## S1P 18:0;O2

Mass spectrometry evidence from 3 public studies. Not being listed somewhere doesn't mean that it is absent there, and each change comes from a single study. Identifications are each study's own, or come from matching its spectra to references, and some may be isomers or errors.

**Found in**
* blood plasma (Canis lupus familiaris): 1 study
* blood plasma (Homo sapiens): 1 study
* blood plasma (Rattus norvegicus): 1 study